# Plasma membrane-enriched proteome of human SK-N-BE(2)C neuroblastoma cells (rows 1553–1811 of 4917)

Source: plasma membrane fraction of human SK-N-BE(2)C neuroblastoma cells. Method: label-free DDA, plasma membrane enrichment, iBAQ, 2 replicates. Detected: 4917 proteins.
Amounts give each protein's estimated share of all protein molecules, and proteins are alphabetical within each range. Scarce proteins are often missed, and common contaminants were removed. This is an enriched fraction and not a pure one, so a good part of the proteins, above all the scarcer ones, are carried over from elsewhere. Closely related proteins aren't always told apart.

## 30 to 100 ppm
ABCB11 (Bile salt export pump): known location: apical cell membrane and recycling endosome membrane; ABI2 (Abl interactor 2): known location: cytoplasm and nucleus; ACTBL2 (Beta-actin-like protein 2): known location: cytoplasm and cytoskeleton; ADCY3 (Adenylate cyclase type 3): known location: cell membrane and cytoplasm; ADCY7 (Adenylate cyclase type 7): known location: membrane; ADCY9 (Adenylate cyclase type 9): known location: cell membrane; ADGRE5 (Adhesion G protein-coupled receptor E5): known location: cell membrane and secreted; ADH5 (Alcohol dehydrogenase class-3): known location: cytoplasm; ADISSP (Adipose-secreted signaling protein): known location: secreted; AFDN (Afadin): known location: cell junction and adherens junction; AKAP1 (A-kinase anchor protein 1, mitochondrial): known location: mitochondrion; AKAP12 (A-kinase anchor protein 12): known location: cytoplasm and cell cortex; ALDH18A1 (Delta-1-pyrroline-5-carboxylate synthase): known location: mitochondrion; ALDH7A1 (Alpha-aminoadipic semialdehyde dehydrogenase): known location: cytoplasm and cytosol; ALG3 (Dol-P-Man:Man(5)GlcNAc(2)-PP-Dol alpha-1,3-mannosyltransferase): known location: endoplasmic reticulum; ANK2 (Ankyrin-2): known location: cytoplasm and cytoskeleton; ANKLE2 (Ankyrin repeat and LEM domain-containing protein 2): known location: endoplasmic reticulum; APOOL (MICOS complex subunit MIC27): known location: mitochondrion.
ARCN1 (Coatomer subunit delta): known location: cytoplasm and Golgi; ARMC1 (Armadillo repeat-containing protein 1): known location: cytoplasm and mitochondrion; ARPC1A (Actin-related protein 2/3 complex subunit 1A): known location: cytoplasm and cytoskeleton; ASIC1 (Acid-sensing ion channel 1): known location: cell membrane and postsynaptic cell membrane; ASPHD1 (Aspartate beta-hydroxylase domain-containing protein 1): known location: membrane; ATL3 (Atlastin-3): known location: endoplasmic reticulum; ATP11A (Phospholipid-transporting ATPase IH): known location: cell membrane and early endosome; ATP2B4 (Plasma membrane calcium-transporting ATPase 4): known location: cell membrane and cell projection; ATP7A (Copper-transporting ATPase 1): known location: Golgi and cell membrane; B3GNT2 (N-acetyllactosaminide beta-1,3-N-acetylglucosaminyltransferase 2): known location: Golgi; B4GALT5 (Beta-1,4-galactosyltransferase 5): known location: Golgi; BAG6 (Large proline-rich protein BAG6): known location: cytoplasm and cytosol; BAX (Apoptosis regulator BAX): known location: mitochondrion and cytoplasm; BCL2 (Apoptosis regulator Bcl-2): known location: mitochondrion and nucleus; BLOC1S1 (Biogenesis of lysosome-related organelles complex 1 subunit 1): known location: mitochondrion and cytoplasm; BTF3 (Transcription factor BTF3): known location: cytoplasm and nucleus; BUB3 (Mitotic checkpoint protein BUB3): known location: nucleus and chromosome; CBR1 (Carbonyl reductase [NADPH] 1): known location: cytoplasm.
CEP44 (Centrosomal protein of 44 kDa): known location: cytoplasm and cytoskeleton; CERK (Ceramide kinase): known location: cytoplasm and cell membrane; CFL2 (Cofilin-2): known location: nucleus and cytoplasm; CKS1B (Cyclin-dependent kinases regulatory subunit 1); CLN6 (Ceroid-lipofuscinosis neuronal protein 6): known location: endoplasmic reticulum; CLPB (Mitochondrial disaggregase): known location: mitochondrion; CLTA (Clathrin light chain A): known location: cytoplasmic vesicle membrane and membrane; CLTB (Clathrin light chain B): known location: cytoplasmic vesicle membrane and membrane; CNRIP1 (CB1 cannabinoid receptor-interacting protein 1); COA1 (Cytochrome c oxidase assembly factor 1 homolog): known location: mitochondrion; COMMD9 (COMM domain-containing protein 9): known location: nucleus and cytoplasmic vesicle; COPA (Coatomer subunit alpha): known location: cytoplasm and Golgi; COPB1 (Coatomer subunit beta): known location: cytoplasm and Golgi; COX6C (Cytochrome c oxidase subunit 6C): known location: mitochondrion; COX7C (Cytochrome c oxidase subunit 7C, mitochondrial): known location: mitochondrion; CRKL (Crk-like protein); CST3 (Cystatin-C): known location: secreted; CTPS1 (CTP synthase 1): known location: cytoplasm and cytosol.
DAG1 (Dystroglycan 1): known location: secreted and extracellular space; DAGLB (Diacylglycerol lipase-beta): known location: cell membrane; DBNL (Drebrin-like protein): known location: cytoplasm and cytoskeleton; DDAH1 (N(G),N(G)-dimethylarginine dimethylaminohydrolase 1); DDX39B (Spliceosome RNA helicase DDX39B): known location: nucleus and cytoplasm; DHDDS (Dehydrodolichyl diphosphate synthase complex subunit DHDDS): known location: endoplasmic reticulum; DIAPH1 (Protein diaphanous homolog 1): known location: cell membrane and cell projection; DIPK1B (Divergent protein kinase domain 1B): known location: endoplasmic reticulum; DLD (Dihydrolipoyl dehydrogenase, mitochondrial): known location: mitochondrion and nucleus; DLST (Dihydrolipoyllysine-residue succinyltransferase component of 2-oxoglutarate dehydrogenase complex, mitochondrial): known location: mitochondrion and nucleus; DNM2 (Dynamin-2): known location: cytoplasm and cytoskeleton; DPY19L1 (Protein C-mannosyl-transferase DPY19L1): known location: endoplasmic reticulum; DPYSL5 (Dihydropyrimidinase-related protein 5): known location: cytoplasm; EBNA1BP2 (Probable rRNA-processing protein EBP2): known location: nucleus and nucleolus; EFNB2 (Ephrin-B2): known location: cell membrane and cell junction; EHD1 (EH domain-containing protein 1): known location: recycling endosome membrane and early endosome membrane; EIF1AY (Eukaryotic translation initiation factor 1A, Y-chromosomal): known location: cytoplasm; EIF2S2 (Eukaryotic translation initiation factor 2 subunit 2): known location: cytoplasm and cytosol.
EIF3A (Eukaryotic translation initiation factor 3 subunit A): known location: cytoplasm; EIF3C/EIF3CL (Eukaryotic translation initiation factor 3 subunit C): known location: cytoplasm; EIF3E (Eukaryotic translation initiation factor 3 subunit E): known location: cytoplasm and nucleus; EIF3L (Eukaryotic translation initiation factor 3 subunit L): known location: cytoplasm; EIF4G1 (Eukaryotic translation initiation factor 4 gamma 1): known location: cytoplasm and nucleus; ELAVL1 (ELAV-like protein 1): known location: cytoplasm and nucleus; ENSA (Alpha-endosulfine): known location: cytoplasm; EPN1 (Epsin-1): known location: cytoplasm and cell membrane; ERG28 (Ergosterol biosynthetic protein 28 homolog): known location: endoplasmic reticulum; ETFB (Electron transfer flavoprotein subunit beta): known location: mitochondrion; EWSR1 (RNA-binding protein EWS): known location: nucleus and cytoplasm; FADD (FAS-associated death domain protein): known location: cytoplasm; FAM177A1 (Protein FAM177A1); FAM234A (Protein FAM234A): known location: membrane; FDPS (Farnesyl pyrophosphate synthase): known location: cytoplasm; FIBP (Acidic fibroblast growth factor intracellular-binding protein): known location: nucleus and endomembrane system; FMNL2 (Formin-like protein 2): known location: cytoplasm; G3BP1 (Ras GTPase-activating protein-binding protein 1): known location: cytoplasm and cytosol.
GABARAPL2 (Gamma-aminobutyric acid receptor-associated protein-like 2): known location: cytoplasmic vesicle and autophagosome; GDPD1 (Lysophospholipase D GDPD1): known location: cytoplasm and membrane; GET1 (Guided entry of tail-anchored proteins factor 1): known location: endoplasmic reticulum; GLRX5 (Glutaredoxin-related protein 5, mitochondrial): known location: mitochondrion; GLS (Glutaminase kidney isoform, mitochondrial): known location: mitochondrion and cytoplasm; GLUD1/GLUD2 (Glutamate dehydrogenase 1, mitochondrial): known location: mitochondrion and endoplasmic reticulum; GMFB (Glia maturation factor beta); GOLM2 (Protein GOLM2): known location: membrane; GPAT4 (Glycerol-3-phosphate acyltransferase 4): known location: endoplasmic reticulum; GPR155 (Lysosomal cholesterol signaling protein): known location: lysosome; GRAMD4 (GRAM domain-containing protein 4): known location: mitochondrion and endoplasmic reticulum; GRK6 (G protein-coupled receptor kinase 6): known location: membrane; GTPBP4 (GTP-binding protein 4): known location: nucleus and nucleolus; HARS1 (Histidine--tRNA ligase, cytoplasmic): known location: cytoplasm; HDGF (Hepatoma-derived growth factor): known location: nucleus and cytoplasm; HDLBP (Vigilin): known location: cytoplasm and nucleus; HSPA6/HSPA7 (Heat shock 70 kDa protein 6); HTRA2 (Serine protease HTRA2, mitochondrial): known location: mitochondrion and endoplasmic reticulum.
IDH2 (Isocitrate dehydrogenase [NADP], mitochondrial): known location: mitochondrion; IDS (Iduronate 2-sulfatase): known location: lysosome; IL6ST (Interleukin-6 receptor subunit beta): known location: cell membrane and secreted; IPO4 (Importin-4): known location: cytoplasm and nucleus; ITPR2 (Inositol 1,4,5-trisphosphate-gated calcium channel ITPR2): known location: endoplasmic reticulum and cytoplasmic vesicle; KXD1 (KxDL motif-containing protein 1): known location: lysosome; LAMC1 (Laminin subunit gamma-1): known location: secreted and extracellular space; LANCL1 (Glutathione S-transferase LANCL1): known location: cytoplasm and cell membrane; LIMA1 (LIM domain and actin-binding protein 1): known location: cytoplasm and cell junction; LLPH (Protein LLP homolog): known location: nucleus and nucleolus; LONP1 (Lon protease homolog, mitochondrial): known location: mitochondrion; LPGAT1 (Acyl-CoA:lysophosphatidylglycerol acyltransferase 1): known location: endoplasmic reticulum; LSG1 (Large subunit GTPase 1 homolog): known location: cytoplasm and endoplasmic reticulum; LSM1 (U6 snRNA-associated Sm-like protein LSm1): known location: cytoplasm and p-body; LUC7L3 (Luc7-like protein 3): known location: nucleus; LYAR (Cell growth-regulating nucleolar protein): known location: nucleus and nucleolus; LZTS1 (Leucine zipper putative tumor suppressor 1): known location: cytoplasm and cell membrane; MAN1B1 (Endoplasmic reticulum mannosyl-oligosaccharide 1,2-alpha-mannosidase): known location: endoplasmic reticulum.
MAN2B1 (Lysosomal alpha-mannosidase): known location: lysosome; MARVELD1 (MARVEL domain-containing protein 1): known location: cell membrane and cytoplasm; MFN2 (Mitofusin-2): known location: mitochondrion; MFSD12 (Major facilitator superfamily domain-containing protein 12): known location: melanosome membrane and lysosome; MIA3 (Transport and Golgi organization protein 1 homolog): known location: endoplasmic reticulum; MIX23 (Protein MIX23); MMGT1 (ER membrane protein complex subunit 5): known location: endoplasmic reticulum and Golgi; MRPL18 (Large ribosomal subunit protein uL18m): known location: mitochondrion; MRPL2 (Large ribosomal subunit protein uL2m): known location: mitochondrion; MRPL20 (Large ribosomal subunit protein bL20m): known location: mitochondrion; MRPL28 (Large ribosomal subunit protein bL28m): known location: mitochondrion; MRPL34 (Large ribosomal subunit protein bL34m): known location: mitochondrion; MRPL39 (Large ribosomal subunit protein mL39): known location: mitochondrion; MRPL43 (Large ribosomal subunit protein mL43): known location: mitochondrion; MRPS23 (Small ribosomal subunit protein mS23): known location: mitochondrion; MYCBP (c-Myc-binding protein): known location: cytoplasm and nucleus; NACA (Nascent polypeptide-associated complex subunit alpha, muscle-specific form): known location: cytoplasm and nucleus; NAP1L4 (Nucleosome assembly protein 1-like 4): known location: nucleus and cytoplasm.
NBAS (NBAS subunit of NRZ tethering complex): known location: cytoplasm and endoplasmic reticulum; NDC1 (Nucleoporin NDC1): known location: nucleus and nuclear pore complex; NDUFAF1 (Complex I intermediate-associated protein 30, mitochondrial): known location: mitochondrion; NEFM (Neurofilament medium polypeptide): known location: cytoplasm and cytoskeleton; NHERF1 (Na(+)/H(+) exchange regulatory cofactor NHE-RF1): known location: cytoplasm and apical cell membrane; NHP2 (H/ACA ribonucleoprotein complex subunit 2): known location: nucleus and nucleolus; NME3 (Nucleoside diphosphate kinase 3): known location: mitochondrion and cytoplasm; NMNAT2 (Nicotinamide/nicotinic acid mononucleotide adenylyltransferase 2): known location: Golgi and cytoplasmic vesicle membrane; NT5C3A (Cytosolic 5'-nucleotidase 3A): known location: cytoplasm and endoplasmic reticulum; NUDC (Nuclear migration protein nudC): known location: cytoplasm and cytoskeleton; OTULINL (Inactive ubiquitin thioesterase OTULINL): known location: cytoplasm and endoplasmic reticulum; P3H3 (Prolyl 3-hydroxylase 3): known location: endoplasmic reticulum; PAK2 (Serine/threonine-protein kinase PAK 2): known location: cytoplasm and nucleus; PCDH1 (Protocadherin-1): known location: cell junction and cell membrane; PCMT1 (Protein-L-isoaspartate(D-aspartate) O-methyltransferase): known location: cytoplasm and cytosol; PCNA (Proliferating cell nuclear antigen): known location: nucleus; PDCD10 (Programmed cell death protein 10): known location: cytoplasm and Golgi; PDHB (Pyruvate dehydrogenase E1 component subunit beta, mitochondrial): known location: mitochondrion.
PLXND1 (Plexin-D1): known location: cell membrane and cell projection; PMVK (Phosphomevalonate kinase): known location: cytoplasm and cytosol; PON2 (Serum paraoxonase/arylesterase 2): known location: membrane; PPP1R14B (Protein phosphatase 1 regulatory subunit 14B): known location: cytoplasm; PPP1R16B (Protein phosphatase 1 regulatory inhibitor subunit 16B): known location: cell membrane and nucleus; PPP2R2A (Serine/threonine-protein phosphatase 2A 55 kDa regulatory subunit B alpha isoform); PRKAR1A (cAMP-dependent protein kinase type I-alpha regulatory subunit): known location: cell membrane; PRKAR2A (cAMP-dependent protein kinase type II-alpha regulatory subunit): known location: cytoplasm and cell membrane; PRMT1 (Protein arginine N-methyltransferase 1): known location: nucleus and nucleoplasm; PRNP (Major prion protein): known location: cell membrane and Golgi; PRPF8 (Pre-mRNA-processing-splicing factor 8): known location: nucleus; PSEN1 (Presenilin-1): known location: endoplasmic reticulum and Golgi; PSMA3 (Proteasome subunit alpha type-3): known location: cytoplasm and nucleus; PSMB4 (Proteasome subunit beta type-4): known location: cytoplasm and nucleus; PSMC1 (26S proteasome regulatory subunit 4): known location: cytoplasm and nucleus; PSMC3 (26S proteasome regulatory subunit 6A): known location: cytoplasm and nucleus; PSMC4 (26S proteasome regulatory subunit 6B): known location: cytoplasm and nucleus; PSMD2 (26S proteasome non-ATPase regulatory subunit 2).
PSMD6 (26S proteasome non-ATPase regulatory subunit 6); PTDSS2 (Phosphatidylserine synthase 2): known location: endoplasmic reticulum; PTPRF (Receptor-type tyrosine-protein phosphatase F): known location: membrane; PTPRN (Receptor-type tyrosine-protein phosphatase-like N): known location: membrane and cytoplasmic vesicle; PYCR1 (Pyrroline-5-carboxylate reductase 1, mitochondrial): known location: mitochondrion; QARS1 (Glutamine--tRNA ligase): known location: cytoplasm and cytosol; QDPR (Dihydropteridine reductase); QPCTL (Glutaminyl-peptide cyclotransferase-like protein): known location: Golgi; RAB27B (Ras-related protein Rab-27B): known location: membrane and late endosome; RAC3 (Ras-related C3 botulinum toxin substrate 3): known location: cytoplasm and endomembrane system; RAD23B (UV excision repair protein RAD23 homolog B): known location: nucleus and cytoplasm; RBFOX2/RBFOX1/RBFOX3 (RNA binding protein fox-1 homolog 2): known location: nucleus and cytoplasm; RBM28 (RNA-binding protein 28): known location: nucleus and nucleolus; RHOT1 (Mitochondrial Rho GTPase 1): known location: mitochondrion; RO60 (RNA-binding protein RO60): known location: cytoplasm; RPA3 (Replication protein A 14 kDa subunit): known location: nucleus; RUSF1 (RUS family member 1): known location: membrane; S100A6 (Protein S100-A6): known location: nucleus and cytoplasm.
SCFD2 (Sec1 family domain-containing protein 2); SEC13 (Protein SEC13 homolog): known location: cytoplasmic vesicle and copii-coated vesicle membrane; SEC23B (Protein transport protein Sec23B): known location: cytoplasmic vesicle and copii-coated vesicle membrane; SEMA4C (Semaphorin-4C): known location: postsynaptic density membrane and cytoplasmic vesicle; SEPTIN3 (Neuronal-specific septin-3): known location: cytoplasm and cytoskeleton; SF3B6 (Splicing factor 3B subunit 6): known location: nucleus; SFXN4 (Sideroflexin-4): known location: mitochondrion; SHOC2 (Leucine-rich repeat protein SHOC-2): known location: cytoplasm and nucleus; SLC12A7 (Solute carrier family 12 member 7): known location: cell membrane; SLC16A7 (Monocarboxylate transporter 2): known location: cell membrane and basolateral cell membrane; SLC19A2 (Thiamine transporter 1): known location: cell membrane; SLC30A9 (Proton-coupled zinc antiporter SLC30A9, mitochondrial): known location: mitochondrion and nucleus; SLC35G2 (Solute carrier family 35 member G2): known location: cell membrane and cytoplasmic vesicle; SLC4A8 (Electroneutral sodium bicarbonate exchanger 1): known location: apical cell membrane and basolateral cell membrane; SLC6A15 (Sodium-dependent neutral amino acid transporter B(0)AT2): known location: membrane; SLC9A6 (Sodium/hydrogen exchanger 6): known location: endosome membrane and recycling endosome membrane; SNRPF (Small nuclear ribonucleoprotein F): known location: cytoplasm and cytosol; SORD (Sorbitol dehydrogenase): known location: mitochondrion and cell projection.
SPPL2B (Signal peptide peptidase-like 2B): known location: cell membrane and Golgi; SPTBN2 (Spectrin beta chain, non-erythrocytic 2): known location: cytoplasm and cytoskeleton; SQSTM1 (Sequestosome-1): known location: cytoplasmic vesicle and autophagosome; SRI (Sorcin): known location: cytoplasm and sarcoplasmic reticulum membrane; SRSF1 (Serine/arginine-rich splicing factor 1): known location: cytoplasm and nucleus; SRSF2 (Serine/arginine-rich splicing factor 2): known location: nucleus and nucleoplasm; STAM (Signal transducing adapter molecule 1): known location: cytoplasm and early endosome membrane; STAU1 (Double-stranded RNA-binding protein Staufen homolog 1): known location: cytoplasm and rough endoplasmic reticulum; STX18 (Syntaxin-18): known location: endoplasmic reticulum and Golgi; SUB1 (Activated RNA polymerase II transcriptional coactivator p15): known location: nucleus; SUMO1 (Small ubiquitin-related modifier 1): known location: nucleus and cytoplasm; SURF1 (Surfeit locus protein 1): known location: mitochondrion; SYT2 (Synaptotagmin-2): known location: cytoplasmic vesicle and secretory vesicle; TBCB (Tubulin-folding cofactor B): known location: cytoplasm and cytoskeleton; TBL2 (Transducin beta-like protein 2); TFAM (Transcription factor A, mitochondrial): known location: mitochondrion; TIMM29 (Mitochondrial import inner membrane translocase subunit Tim29): known location: mitochondrion; TIMM44 (Mitochondrial import inner membrane translocase subunit TIM44): known location: mitochondrion.
TIMM8A (Mitochondrial import inner membrane translocase subunit Tim8 A): known location: mitochondrion; TM9SF1 (Transmembrane 9 superfamily member 1): known location: lysosome and cytoplasmic vesicle; TMEM169 (Transmembrane protein 169): known location: membrane; TMEM237 (Transmembrane protein 237): known location: membrane and cell projection; TMEM51 (Transmembrane protein 51): known location: membrane; TMEM64 (Transmembrane protein 64): known location: membrane and endoplasmic reticulum; TMTC3 (Protein O-mannosyl-transferase TMTC3): known location: membrane and endoplasmic reticulum; TRABD (TraB domain-containing protein); TRAM1 (Translocating chain-associated membrane protein 1): known location: endoplasmic reticulum; TRIP13 (Pachytene checkpoint protein 2 homolog); TSN (Translin): known location: cytoplasm and nucleus; TSPAN6 (Tetraspanin-6): known location: membrane; TTLL12 (Tubulin--tyrosine ligase-like protein 12): known location: cytoplasm and midbody; TUBB6 (Tubulin beta-6 chain): known location: cytoplasm and cytoskeleton; TXNDC17 (Thioredoxin domain-containing protein 17): known location: cytoplasm; UBE2C (Ubiquitin-conjugating enzyme E2 C); USP5 (Ubiquitin carboxyl-terminal hydrolase 5): known location: cytoplasm and stress granule; VAMP2 (Vesicle-associated membrane protein 2): known location: cytoplasmic vesicle and secretory vesicle.
VAMP4 (Vesicle-associated membrane protein 4): known location: Golgi; VPS4A (Vacuolar protein sorting-associated protein 4A): known location: late endosome membrane and midbody; VTA1 (Vacuolar protein sorting-associated protein VTA1 homolog): known location: cytoplasm and endosome membrane; WDR45B (WD repeat domain phosphoinositide-interacting protein 3): known location: preautophagosomal structure and lysosome; ZC3HAV1 (Zinc finger CCCH-type antiviral protein 1): known location: cytoplasm and nucleus; ZC3HAV1L (Zinc finger CCCH-type antiviral protein 1-like); ZDHHC3 (Palmitoyltransferase ZDHHC3): known location: Golgi.